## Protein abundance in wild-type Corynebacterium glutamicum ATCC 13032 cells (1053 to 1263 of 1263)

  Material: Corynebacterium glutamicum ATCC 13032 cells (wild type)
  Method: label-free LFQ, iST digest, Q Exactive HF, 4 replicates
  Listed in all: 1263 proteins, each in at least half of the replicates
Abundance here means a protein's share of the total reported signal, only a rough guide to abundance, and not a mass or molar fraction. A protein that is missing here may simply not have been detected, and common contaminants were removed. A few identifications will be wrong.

| rank | symbol | accession | protein | amount (ppm) | seen in |
| --- | --- | --- | --- | --- | --- |
| 1053 | Cgl1596 | Q8NQ51 | Riboflavin synthase alpha chain | 21 | 3/4 |
| 1054 | Cgl3041 | Q8NLA7 | NADH:flavin oxidoreductases, Old Yellow Enzyme family | 21 | 3/4 |
| 1055 | ung | Q8NQU9 | Uracil-DNA glycosylase | 21 | 3/4 |
| 1056 | Cgl2717 | Q8NM63 | Uncharacterized protein | 21 | 3/4 |
| 1057 | Cgl1175 | Q8NR78 | Copper chaperone | 20 | 4/4 |
| 1058 | Cgl1627 | Q8NQ27 | ABC-type transporter, periplasmic component | 20 | 4/4 |
| 1059 | Cgl0737 | Q8NSD9 | Distinct helicase family with a unique C-terminal domain including a metal-binding cysteine cluster | 20 | 4/4 |
| 1060 | Cgl1264 | Q8NR03 | Predicted glutathione S-transferase | 20 | 4/4 |
| 1061 | thiL | Q8NQV0 | Thiamine-monophosphate kinase | 20 | 3/4 |
| 1062 | Cgl2620 | Q8NMF6 | Uncharacterized protein | 20 | 4/4 |
| 1063 | Cgl0529 | Q8NSY6 | Anaerobic dehydrogenases, typically selenocysteine-containing | 20 | 4/4 |
| 1064 | ispD | Q8NMB8 | 2-C-methyl-D-erythritol 4-phosphate cytidylyltransferase | 20 | 4/4 |
| 1065 | Cgl2939 | Q8NLK3 | Class E sortase | 20 | 4/4 |
| 1066 | Cgl1416 | Q8NQL8 | Copper transporter | 20 | 3/4 |
| 1067 | Cgl2904 | Q8NLN6 | Alkyl hydroperoxide reductase AhpD | 20 | 4/4 |
| 1068 | Cgl1539 | Q8NQ99 | 1-deoxy-D-xylulose-5-phosphate synthase | 20 | 3/4 |
| 1069 | Cgl2213 | Q8NNI7 | Hypothetical membrane protein | 20 | 4/4 |
| 1070 | nadD | Q8NN57 | Probable nicotinate-nucleotide adenylyltransferase | 19 | 3/4 |
| 1071 | Cgl0843 | Q8NS39 | Dihydrofolate reductase | 19 | 3/4 |
| 1072 | Cgl1245 | Q8NR19 | ACT domain-containing protein | 19 | 2/4 |
| 1073 | truB | Q8NP46 | tRNA pseudouridine synthase B | 19 | 2/4 |
| 1074 | Cgl2521 | Q8NMP5 | peptidyl-tRNA hydrolase | 19 | 4/4 |
| 1075 | Cgl1567 | Q8NQ72 | ABC-type transporter, ATPase component | 19 | 3/4 |
| 1076 | Cgl0076 | Q8NU64 | Cytosine deaminase and related metal-dependent hydrolases | 19 | 4/4 |
| 1077 | Cgl0641 | Q8NSM7 | Mn-dependent transcriptional regulator | 19 | 4/4 |
| 1078 | miaA | Q8NP72 | tRNA dimethylallyltransferase | 19 | 3/4 |
| 1079 | Cgl2699 | Q8NM80 | D-alanyl-D-alanine carboxypeptidase (Penicillin-binding protein 4) | 19 | 4/4 |
| 1080 | Cgl1912 | Q8NPA2 | Uncharacterized membrane protein | 19 | 3/4 |
| 1081 | Cgl0198 | Q8NTV4 | Predicted glycosyltransferases | 19 | 4/4 |
| 1082 | trpE | P06557 | Anthranilate synthase component 1 | 19 | 4/4 |
| 1083 | Cgl1923 | Q8NP93 | Proteasome protein | 18 | 4/4 |
| 1084 | pknB | Q8NU98 | Probable serine/threonine-protein kinase PknB | 18 | 3/4 |
| 1085 | Cgl1314 | Q8NQV8 | Transcriptional regulator | 18 | 4/4 |
| 1086 | Cgl2447 | Q8NMW7 | ABC-type transporter, ATPase component | 18 | 3/4 |
| 1087 | pdxT | Q8NS90 | Pyridoxal 5'-phosphate synthase subunit PdxT | 18 | 3/4 |
| 1088 | Cgl2776 | Q8NM08 | HTH cro/C1-type domain-containing protein | 18 | 4/4 |
| 1089 | Cgl0030 | Q8NUA9 | ABC-type transporter, periplasmic component | 18 | 4/4 |
| 1090 | Cgl2203 | Q8NNJ5 | Short-chain dehydrogenases of various substrate specificities | 18 | 3/4 |
| 1091 | Cgl1185 | Q8NR72 | ArsR family transcriptional regulator | 17 | 3/4 |
| 1092 | Cgl0389 | Q8NTB8 | ABC-type transporter, periplasmic component | 17 | 3/4 |
| 1093 | Cgl0215 | Q8NTT7 | Molybdopterin synthase sulfur carrier subunit | 17 | 3/4 |
| 1094 | Cgl2662 | Q8NMB6 | Two-component system, response regulators consisting of a CheY-like receiver domain and a HTH DNA-binding domain | 17 | 4/4 |
| 1095 | Cgl2048 | Q8NNX9 | Uncharacterized protein | 17 | 3/4 |
| 1096 | Cgl1392 | Q8NQN4 | Predicted acyltransferases | 17 | 3/4 |
| 1097 | Cgl0665 | Q8NSK6 | Siderophore-interacting protein | 17 | 4/4 |
| 1098 | aftB | Q8NLR0 | Terminal beta-(1->2)-arabinofuranosyltransferase | 16 | 3/4 |
| 1099 | uvrC | Q8NQ55 | UvrABC system protein C | 16 | 2/4 |
| 1100 | Cgl2303 | Q8NNA1 | Glycosidases | 16 | 4/4 |
| 1101 | Cgl0776 | Q8NSA3 | Superfamily I DNA and RNA helicases | 16 | 4/4 |
| 1102 | Cgl1836 | Q8NPH6 | Long Rib domain-containing protein | 16 | 3/4 |
| 1103 | murB2 | Q8NTB0 | UDP-N-acetylenolpyruvoylglucosamine reductase 2 | 16 | 3/4 |
| 1104 | Cgl2532 | Q79VD4 | Glutaredoxin and related proteins | 16 | 2/4 |
| 1105 | Cgl0784 | Q8NS95 | Beta-N-acetylglucosaminidase | 16 | 2/4 |
| 1106 | Cgl0783 | Q8NS96 | Predicted secreted protein containing a PDZ domain | 16 | 3/4 |
| 1107 | Cgl0425 | Q8NT85 | Large ribosomal subunit protein bL12 C-terminal domain-containing protein | 16 | 2/4 |
| 1108 | Cgl1448 | Q8NQI6 | Uncharacterized CBS domain-containing proteins | 16 | 3/4 |
| 1109 | glnE | Q79VE2 | Bifunctional glutamine synthetase adenylyltransferase/adenylyl-removing enzyme | 16 | 4/4 |
| 1110 | arc | Q8NQD8 | AAA ATPase forming ring-shaped complexes | 16 | 3/4 |
| 1111 | Cgl1702 | Q8NPV9 | Uncharacterized protein | 16 | 4/4 |
| 1112 | Cgl2206 | Q8NNJ3 | Uncharacterized protein | 16 | 4/4 |
| 1113 | Cgl0618 | Q8NSQ0 | AMIN-like domain-containing protein | 15 | 3/4 |
| 1114 | Cgl0295 | Q8NTL2 | NTP pyrophosphohydrolases including oxidative damage repair enzymes | 15 | 4/4 |
| 1115 | argR | O85175 | Arginine repressor | 15 | 4/4 |
| 1116 | Cgl1696 | Q8NPW5 | Secreted protein | 15 | 3/4 |
| 1117 | radA | Q8NMB3 | DNA repair protein RadA | 15 | 3/4 |
| 1118 | Cgl2128 | Q8NNR0 | Hypothetical membrane protein | 15 | 2/4 |
| 1119 | Cgl1496 | Q8NQD9 | Proteasome accessory factor PafA2 | 15 | 3/4 |
| 1120 | Cgl2720 | Q8NM60 | Uncharacterized protein | 15 | 4/4 |
| 1121 | Cgl2381 | Q8NN32 | Transcriptional regulator | 15 | 4/4 |
| 1122 | Cgl0266 | Q8NTP0 | Hypothetical membrane protein | 15 | 2/4 |
| 1123 | Cgl2747 | Q8NM33 | ABC-type transporter, ATPase component | 15 | 4/4 |
| 1124 | Cgl2448 | Q8NMW6 | Hemoglobin-like proteins | 15 | 3/4 |
| 1125 | Cgl2740 | Q8NM40 | Histone acetyltransferase HPA2 and related acetyltransferases | 15 | 4/4 |
| 1126 | panC | Q9X713 | Pantothenate synthetase | 14 | 3/4 |
| 1127 | Cgl1631 | Q8NQ23 | Putative pre-16S rRNA nuclease | 14 | 3/4 |
| 1128 | Cgl2233 | Q8NNH0 | Galactokinase | 14 | 4/4 |
| 1129 | Cgl2915 | Q8NLM6 | Transcriptional regulators | 14 | 3/4 |
| 1130 | Cgl0441 | Q8NT69 | ResB protein required for cytochrome c biosynthesis | 14 | 3/4 |
| 1131 | Cgl0464 | Q8NT45 | Peptidase E | 14 | 3/4 |
| 1132 | Cgl0779 | Q8NSA0 | DNA helicase | 14 | 3/4 |
| 1133 | Cgl2092 | Q8NNU0 | Hypothetical membrane protein | 14 | 4/4 |
| 1134 | Cgl0161 | Q8NTZ0 | 5-deoxy-glucuronate isomerase | 14 | 4/4 |
| 1135 | nadA | Q8NRI0 | Quinolinate synthase | 14 | 3/4 |
| 1136 | Cgl1517 | Q8NQC1 | Prolipoprotein LppL | 14 | 2/4 |
| 1137 | Cgl0775 | Q8NSA4 | DNA helicase | 13 | 3/4 |
| 1138 | Cgl1171 | Q8NR82 | Transcriptional regulators | 13 | 4/4 |
| 1139 | Cgl2585 | Q8NMI8 | Bacterial SCP orthologue domain-containing protein | 13 | 3/4 |
| 1140 | Cgl1446 | Q8NQI8 | VWFA domain-containing protein | 13 | 4/4 |
| 1141 | Cgl2185 | Q8NNK9 | Glucose kinase | 13 | 4/4 |
| 1142 | Cgl2846 | Q8NLU1 | Hypothetical membrane protein | 13 | 3/4 |
| 1143 | Cgl1387 | Q8NQN9 | Glycerophosphoryl diester phosphodiesterase | 13 | 3/4 |
| 1144 | aroP | Q46065 | Aromatic amino acid transport protein AroP | 13 | 3/4 |
| 1145 | mshA | Q8NTA6 | D-inositol 3-phosphate glycosyltransferase | 13 | 4/4 |
| 1146 | Cgl0019 | Q8NUC0 | Protein-disulfide isomerase | 13 | 4/4 |
| 1147 | Cgl1251 | Q8NR13 | Transcriptional regulators | 13 | 4/4 |
| 1148 | Cgl1064 | Q8NRI4 | Transcriptional regulators | 13 | 3/4 |
| 1149 | Cgl0908 | Q8NRY3 | Mg-dependent DNase | 13 | 4/4 |
| 1150 | Cgl0885 | Q8NS01 | Hypothetical membrane protein | 12 | 4/4 |
| 1151 | Cgl1194 | Q8NR63 | Uncharacterized CBS domain-containing proteins | 12 | 3/4 |
| 1152 | Cgl2371 | Q8NN42 | Hypothetical membrane protein | 12 | 4/4 |
| 1153 | Cgl1111 | Q8NRE1 | Dihydropteroate synthase | 12 | 4/4 |
| 1154 | aroK | Q9X5D1 | Shikimate kinase | 12 | 2/4 |
| 1155 | Cgl1500 | Q8NQD5 | RecB family exonuclease | 12 | 4/4 |
| 1156 | ramB | Q8NTD8 | HTH-type transcriptional regulator RamB | 12 | 2/4 |
| 1157 | Cgl2764 | Q8NM18 | Two-component system, response regulators consisting of a CheY-like receiver domain and a HTH DNA-binding domain | 12 | 4/4 |
| 1158 | Cgl0472 | Q8NT38 | Dehydrogenases (Flavoproteins) | 11 | 3/4 |
| 1159 | Cgl0862 | Q8NS20 | Citrate lyase beta subunit | 11 | 3/4 |
| 1160 | Cgl0778 | Q8NSA1 | NTP pyrophosphohydrolases containing a Zn-finger, probably nucleic-acid-binding | 11 | 3/4 |
| 1161 | lcpB | Q8NLN8 | Probable cell wall biosynthesis protein LcpB | 11 | 4/4 |
| 1162 | moaC | Q8NTU1 | Cyclic pyranopterin monophosphate synthase | 11 | 4/4 |
| 1163 | Cgl2459 | Q8NMV5 | ABC-type transporter, permease components | 11 | 4/4 |
| 1164 | Cgl1164 | Q8NR89 | Superfamily II DNA/RNA helicases, SNF2 family | 11 | 4/4 |
| 1165 | Cgl0985 | Q8NRR0 | Secreted protein | 11 | 2/4 |
| 1166 | Cgl2019 | Q8NP07 | ABC-type transporter, ATPase component | 10 | 4/4 |
| 1167 | Cgl0165 | Q8NTY6 | Sugar phosphate isomerases/epimerases | 10 | 4/4 |
| 1168 | Cgl1061 | Q8NRI7 | ABC-type transporter, duplicated ATPase component | 10 | 4/4 |
| 1169 | Cgl1367 | Q8NQQ9 | Transcriptional regulators | 10 | 3/4 |
| 1170 | Cgl2801 | Q8NLY5 | Predicted permease | 10 | 2/4 |
| 1171 | Cgl0735 | Q8NSE1 | DNA helicase | 9.9 | 4/4 |
| 1172 | Cgl1431 | Q8NQK3 | SAM-dependent methyltransferases | 9.6 | 4/4 |
| 1173 | Cgl0067 | Q8NU72 | H+/citrate symporter | 9.5 | 3/4 |
| 1174 | Cgl0832 | Q8NS50 | Uncharacterized membrane protein | 9.4 | 2/4 |
| 1175 | Cgl0655 | Q8NSL5 | YbdD/YjiX family protein | 9.4 | 2/4 |
| 1176 | Cgl2731 | Q8NM49 | Formate hydrogenlyase subunit 3/Multisubunit Na+/H+ antiporter, MnhD subunit | 9.4 | 3/4 |
| 1177 | Cgl2474 | Q8NMU0 | Enterochelin esterase N-terminal domain-containing protein | 9.4 | 3/4 |
| 1178 | recF | Q6M8X7 | DNA replication and repair protein RecF | 9.2 | 3/4 |
| 1179 | Cgl1565 | Q8NQ74 | Predicted transcriptional regulator | 9.1 | 3/4 |
| 1180 | Cgl2972 | Q8NLH0 | Uncharacterized protein | 9.1 | 3/4 |
| 1181 | Cgl2797 | Q8NLY9 | Predicted transcriptional regulators | 9 | 3/4 |
| 1182 | Cgl0826 | Q8NS53 | Uncharacterized protein | 8.7 | 3/4 |
| 1183 | Cgl1980 | Q8NP45 | Phosphopantetheinyl transferase component of siderophore synthetase | 8.6 | 4/4 |
| 1184 | Cgl0640 | Q8NSM8 | Predicted membrane protein | 8.6 | 3/4 |
| 1185 | Cgl1280 | Q8NQZ1 | Conserved protein/domain typically associated with flavoprotein oxygenases, DIM6/NTAB family | 8.5 | 2/4 |
| 1186 | Cgl0499 | Q8NT16 | Uncharacterized protein | 8.5 | 3/4 |
| 1187 | Cgl2009 | Q8NP17 | Two-component system, response regulators consisting of a CheY-like receiver domain and a HTH DNA-binding domain | 8.5 | 4/4 |
| 1188 | Cgl3070 | Q8NL79 | Hypothetical membrane protein | 8.5 | 2/4 |
| 1189 | Cgl2295 | Q8NNA9 | Uncharacterized protein | 8.3 | 2/4 |
| 1190 | Cgl0157 | Q8NTZ4 | Transcriptional regulators | 8.3 | 2/4 |
| 1191 | Cgl1532 | Q8NQA6 | DNA-binding protein | 8.2 | 2/4 |
| 1192 | Cgl2401 | Q8NN12 | O-succinylbenzoate synthase and related enzymes | 8.1 | 3/4 |
| 1193 | Cgl2138 | Q8NNQ0 | Pseudouridine synthase | 8.1 | 2/4 |
| 1194 | Cgl0025 | Q8NUB4 | Predicted transcriptional regulator containing an HTH domain and an uncharacterized domain shared with the mammalian protein Schlafen | 8 | 4/4 |
| 1195 | Cgl0629 | Q8NSN9 | Predicted nucleoside-diphosphate-sugar epimerases | 8 | 4/4 |
| 1196 | ispF | Q8NMB9 | 2-C-methyl-D-erythritol 2,4-cyclodiphosphate synthase | 7.9 | 2/4 |
| 1197 | Cgl2748 | Q8NM32 | NTP pyrophosphohydrolases including oxidative damage repair enzymes | 7.7 | 3/4 |
| 1198 | cg2042 | Q8NPJ0 | Uncharacterized protein Cgl1822/cg2042 | 7.7 | 2/4 |
| 1199 | Cgl0350 | Q8NTF7 | Predicted glycosyltransferases | 7.6 | 2/4 |
| 1200 | Cgl1931 | Q8NP85 | Transcriptional regulators of sugar metabolism | 7.6 | 4/4 |
| 1201 | Cgl1237 | Q8NR27 | Spermidine synthase | 7.5 | 4/4 |
| 1202 | Cgl0697 | Q8NSH6 | Uncharacterized protein | 7.3 | 3/4 |
| 1203 | ruvB | Q9AE09 | Holliday junction branch migration complex subunit RuvB | 7.3 | 2/4 |
| 1204 | Cgl2119 | Q8NNR8 | Uncharacterized BCR | 7.3 | 4/4 |
| 1205 | Cgl1436 | Q8NQJ9 | NhaP-type Na+/H+ and K+/H+ antiporters | 7.3 | 2/4 |
| 1206 | rnpA | Q8NL51 | Ribonuclease P protein component | 7.2 | 2/4 |
| 1207 | Cgl2914 | Q8NLM7 | Predicted flavoprotein | 7.1 | 2/4 |
| 1208 | Cgl0916 | Q8NRX5 | Uncharacterized ACR | 7 | 2/4 |
| 1209 | Cgl2252 | Q8NNF2 | DUF1707 domain-containing protein | 6.8 | 2/4 |
| 1210 | Cgl0823 | Q8NS56 | Aminodeoxychorismate lyase | 6.6 | 3/4 |
| 1211 | Cgl0210 | Q8NTU2 | Molybdopterin biosynthesis enzymes | 6.6 | 2/4 |
| 1212 | Cgl2677 | Q8NMA1 | Uncharacterized enzyme involved in biosynthesis of extracellular polysaccharides | 6.6 | 2/4 |
| 1213 | Cgl0376 | Q8NTD1 | Uncharacterized membrane protein | 6.6 | 2/4 |
| 1214 | Cgl0247 | Q8NTQ5 | DNA polymerase III epsilon subunit and related 3-5 exonucleases | 6.5 | 2/4 |
| 1215 | Cgl2861 | Q8NLS7 | Predicted glycosyltransferases | 6.4 | 2/4 |
| 1216 | Cgl1127 | Q8NRC5 | Uncharacterized protein | 6.4 | 2/4 |
| 1217 | Cgl0763 | Q8NSB3 | Predicted GTPases | 6.2 | 3/4 |
| 1218 | Cgl1072 | Q8NRH7 | Predicted Zn-dependent hydrolases of the beta-lactamase fold | 6.2 | 3/4 |
| 1219 | Cgl2091 | Q8NNU1 | Indole-3-glycerol phosphate synthase | 6.1 | 2/4 |
| 1220 | lpqB | Q8NSC0 | Lipoprotein LpqB | 6.1 | 3/4 |
| 1221 | Cgl0651 | Q8NSL7 | Lipoprotein | 6 | 2/4 |
| 1222 | Cgl0237 | Q8NTR5 | Intradiol ring-cleavage dioxygenases domain-containing protein | 5.8 | 2/4 |
| 1223 | Cgl2389 | Q8NN24 | Acyl-CoA:acetate CoA transferase beta subunit | 5.8 | 2/4 |
| 1224 | Cgl0327 | Q8NTI0 | Predicted glycosyltransferases | 5.8 | 2/4 |
| 1225 | Cgl0722 | Q8NSF4 | Lactoylglutathione lyase and related lyases | 5.7 | 2/4 |
| 1226 | Cgl1939 | Q8NP77 | Xanthine/uracil permeases | 5.7 | 2/4 |
| 1227 | mctC | Q8NS49 | Monocarboxylic acid transporter | 5.6 | 2/4 |
| 1228 | Cgl2546 | Q8NMM5 | Uncharacterized protein | 5.5 | 2/4 |
| 1229 | Cgl1131 | Q8NRC1 | Hypothetical membrane protein | 5.5 | 2/4 |
| 1230 | Cgl0120 | Q8NU29 | Carbonic anhydrases/acetyltransferases, isoleucine patch superfamily | 5.4 | 3/4 |
| 1231 | Cgl1265 | Q8NR02 | GmrSD restriction endonucleases C-terminal domain-containing protein | 5.4 | 3/4 |
| 1232 | Cgl2830 | Q8NLV6 | Hypothetical membrane protein | 5.3 | 2/4 |
| 1233 | Cgl1218 | Q8NR46 | Uncharacterized ACR | 5.2 | 2/4 |
| 1234 | Cgl3021 | Q8NLC1 | Uncharacterized protein | 5 | 2/4 |
| 1235 | Cgl0311 | Q8NTJ6 | Adenylate cyclase, family 3 (Some proteins contain HAMP domain) | 5 | 2/4 |
| 1236 | Cgl2852 | Q8NLT5 | Beta-glucosidase-related glycosidases | 5 | 2/4 |
| 1237 | Cgl1163 | Q79VH1 | Na+/proline, Na+/panthothenate symporters and related permeases | 4.9 | 4/4 |
| 1238 | Cgl2211 | Q8NNI8 | Uncharacterized transporter Cgl2211/cg2425 | 4.8 | 2/4 |
| 1239 | Cgl0685 | Q8NSI7 | Predicted transcriptional regulators | 4.7 | 2/4 |
| 1240 | Cgl2978 | Q8NLG4 | Permeases of the major facilitator superfamily | 4.7 | 2/4 |
| 1241 | Cgl0241 | Q8NTR1 | Suppressor of fused-like domain-containing protein | 4.4 | 2/4 |
| 1242 | Cgl2790 | Q8NLZ6 | HTH iclR-type domain-containing protein | 4.4 | 2/4 |
| 1243 | Cgl1824 | Q8NPI8 | Uncharacterized protein | 4.4 | 2/4 |
| 1244 | dnaG | Q8NND6 | DNA primase | 4.3 | 2/4 |
| 1245 | ctaB | Q8NQ66 | Protoheme IX farnesyltransferase | 4.1 | 2/4 |
| 1246 | Cgl1228 | Q8NR36 | NUDIX hydrolase | 4 | 3/4 |
| 1247 | Cgl1093 | Q8NRF6 | Putative peptidase Cgl1093 | 3.9 | 2/4 |
| 1248 | Cgl2095 | Q8NNT8 | Archaeal fructose-1,6-bisphosphatase and related enzymes of inositol monophosphatase family | 3.8 | 2/4 |
| 1249 | Cgl0153 | Q8NTZ8 | Maltokinase N-terminal cap domain-containing protein | 3.7 | 2/4 |
| 1250 | Cgl2302 | Q8NNA2 | Carboxylic ester hydrolase | 3.6 | 2/4 |
| 1251 | Cgl0432 | Q8NT78 | Hypothetical membrane protein | 3.5 | 2/4 |
| 1252 | Cgl2170 | Q8NNM3 | N-acetyltransferase domain-containing protein | 3.5 | 2/4 |
| 1253 | Cgl1028 | Q8NRM0 | Predicted permease | 3.3 | 2/4 |
| 1254 | Cgl2712 | Q8NM67 | Non-ribosomal peptide synthetase modules and related proteins | 3.1 | 2/4 |
| 1255 | Cgl1373 | Q8NQQ3 | DNA helicase | 3 | 2/4 |
| 1256 | Cgl0297 | Q8NTL0 | Predicted hydrolases or acyltransferases (Alpha/beta hydrolase superfamily) | 3 | 2/4 |
| 1257 | hrcA | Q8NNB3 | Heat-inducible transcription repressor HrcA | 2.9 | 2/4 |
| 1258 | Cgl0122 | Q8NU27 | Permeases of the major facilitator superfamily | 2.7 | 2/4 |
| 1259 | Cgl2294 | Q8NNB0 | Uncharacterized protein | 2.6 | 2/4 |
| 1260 | Cgl0453 | Q8NT57 | Probable 5-dehydro-4-deoxyglucarate dehydratase | 2.4 | 2/4 |
| 1261 | Cgl0913 | Q8NRX8 | Pyridoxal kinase | 2.4 | 2/4 |
| 1262 | Cgl2323 | Q8NN83 | ABC-type transporter, duplicated ATPase component | 2.3 | 2/4 |
| 1263 | Cgl1728 | Q8NPT3 | Uncharacterized protein | 2 | 2/4 |